# Retinaldehyde dehydrogenase 3 (Aldh1a3) in Mus musculus [Q9JHW9]

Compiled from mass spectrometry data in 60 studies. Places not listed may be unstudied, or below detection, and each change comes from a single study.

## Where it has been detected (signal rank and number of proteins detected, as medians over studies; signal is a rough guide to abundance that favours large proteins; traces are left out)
  jejunum; rank 1100 of 7600 (2 studies, 970 to 1200)
  tear fluid; rank 510 of 1300 (2 studies, 460 to 560)
  blood plasma; rank 920 of 1900 (2 studies, 380 to 1500)
  small intestine; rank 1700 of 6000 (2 studies, 1000 to 2300)
  intestine; rank 1700 of 6000 (4 studies, 880 to 3900)
  lens fiber cells; rank 1100 of 2300 (1 study)
  B16-F10 cells; rank 2100 of 7400 (1 study)
  ileum; rank 1900 of 6100 (1 study)
  peripheral nerve; rank 1400 of 2900 (1 study)
  epididymal white adipose tissue; rank 2100 of 5500 (4 studies, 1800 to 3200)
  saliva; rank 1500 of 2700 (1 study)
  quadriceps muscle; rank 1800 of 4000 (1 study)
  sciatic nerve; rank 2500 of 6400 (5 studies, 1000 to 3200)
  testis; rank 3100 of 9500 (2 studies, 1700 to 4500)
  subcutaneous adipose tissue; rank 2600 of 6200 (2 studies, 2400 to 2800)
  visceral adipose tissue; rank 2700 of 6300 (2 studies, 2600 to 2700)
  embryo head; rank 2900 of 7400 (1 study)
  subcutaneous white adipose tissue; rank 2800 of 6900 (2 studies, 2200 to 3500)
  kidney; rank 2900 of 6800 (5 studies, 1600 to 4400)
  colon (Mus musculus with Citrobacter rodentium); rank 2700 of 4700 (1 study)
  proximal colon; rank 3200 of 5900 (1 study)
  NIH-3T3 cells; rank 3200 of 5700 (1 study)
  thoracic aorta; rank 3800 of 7900 (1 study)
  head; rank 3300 of 5800 (1 study)
  distal colon; rank 4100 of 6000 (1 study)
  colon; rank 5100 of 8200 (2 studies, 4700 to 5500)
  CD4+ T cells; rank 4800 of 7100 (1 study)
  cortical neurons; rank 5400 of 8600 (1 study)
  brown adipose tissue; rank 5300 of 7900 (1 study)
  stomach; rank 5300 of 8000 (2 studies, 4900 to 5800)
  brain; rank 6300 of 11000 (1 study)

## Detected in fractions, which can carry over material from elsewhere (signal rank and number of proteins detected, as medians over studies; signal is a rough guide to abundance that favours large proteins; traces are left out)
  small intestine, extracellular vesicles; rank 220 of 900 (1 study)
  striatum, synaptosomes; rank 770 of 7800 (1 study)

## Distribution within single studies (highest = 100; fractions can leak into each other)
  liver 100, kidney 72, brain 32
  small intestine 100, subcutaneous white adipose tissue 15, gonadal adipose tissue 13, large intestine 7, down to stomach 6
  sciatic nerve 100, paw skin 13, dorsal root ganglion 11

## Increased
  Psme3 siRNA vs control luciferase siRNA — mouse C2C12 myoblast cells — 2-fold (n=2)
  24 h starvation vs untreated — cultured Kras-driven mouse cancer cells (PMXS vector control line) — 1.7-fold (n=3)
  interferon gamma vs untreated — cultured Kras-driven mouse cancer cells (PMXS vector control line) — 1.4-fold (n=3)
  DSS colitis vs untreated — FFPE colon tissue of mice — quantified only in DSS (n=3)
  wild-type C. rodentium-attached cells (6 dpi) vs uninfected — EpCAM+ colonic epithelial cells sorted from distal colon of C57BL/6 mice — 2.5-fold (n=3)
  CRM12 C. rodentium-attached cells (6 dpi) vs uninfected — EpCAM+ colonic epithelial cells sorted from distal colon of C57BL/6 mice — 2.1-fold (n=3)
  treated vs untreated — distal colon of mice — 4.9-fold (n=8)
  sepsis-associated acute kidney injury vs sepsis without kidney injury, both 24 h after LPS — kidney of adult male C57BL/6 mice — 3.3-fold (n=6)
  DEN-induced tumor vs saline-treated liver — mitochondria isolated from liver of adult C3H/HeJ mice — 4.9-fold (n=8)
  SEKI melanoma xenograft cachexia vs tumour-free controls, males — liver of BALB/c nude mice — 1.4-fold (n=2)
  CDAHFD vs regular chow — liver of mice — quantified only in CDAHFD (n=6)
  beta-cell Vps41 knockout vs floxed control — pancreatic islets of female mice — quantified only in Knockout (n=3)
  siRNA knockdown vs negative control siRNA — cultured NG2-positive pericytes from mouse skin — 2-fold (n=3)
  Pkp2 conditional knockout vs control — right ventricle of mice — 1.6-fold (n=5)
  spared nerve injury vs sham surgery, 7 days after — sciatic nerve of 4-week-old female mice — 1.8-fold (n=6)
  spared nerve injury vs sham surgery, 7 days after — sciatic nerve of 4-week-old male mice — 1.9-fold (n=6)
  spared nerve injury vs sham surgery, 14 days after — sciatic nerve of 4-week-old male mice — 1.5-fold (n=6)
  corneal abrasion (18 h) vs basal, in Pax6+/+ mice — tears of adult female mice — 2.5-fold (n=5)
  corneal abrasion (18 h) vs basal, in Pax6+/+ mice — tears of adult male mice — 2.7-fold (n=5)
  Pax6+/- mutant vs Pax6+/+ control, basal tears — tears of adult female mice — 1.8-fold (n=5)

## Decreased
  oxaliplatin (50 uM, 48 h) vs vehicle — cultured dorsal root ganglion explants of adult wild-type mice — 1.9-fold (n=4)
  oxaliplatin (25 uM, 48 h) vs vehicle — cultured dorsal root ganglion explants of adult wild-type mice — 1.8-fold (n=4)
  wild-type Citrobacter rodentium infection vs uninfected — intestinal epithelial cells isolated from the colon of mice — 1.8-fold (n=2)
  Foxn1 overexpression vs GFP control, both in normoxia — cultured mouse keratinocytes co-cultured with dermal fibroblasts — 1.5-fold
  Foxn1 overexpression vs GFP control, both in hypoxia — cultured mouse keratinocytes co-cultured with dermal fibroblasts — 1.7-fold
  4 weeks vs 1 week of age — kidney of C57BL/6J mice — 2.7-fold (n=10)
  14-week-old vs 4-week-old females — sciatic nerve of C57BL/6J mice — 1.6-fold (n=3)
  imiquimod with vehicle gel vs vehicle gel only — back skin of adult mice — 2.2-fold (n=6)
  cligosiban vs vehicle gel, both with imiquimod — back skin of adult mice — 1.7-fold (n=6)
  cold (5 °C) vs thermoneutral (30 °C), 3 weeks — subcutaneous white adipose tissue of male C57BL/6J mice — 1.6-fold (n=5)

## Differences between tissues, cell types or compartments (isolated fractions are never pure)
  kidney vs brain — Mus musculus — 2.2-fold higher (n=2)
  liver vs brain — Mus musculus — 3.1-fold higher (n=2)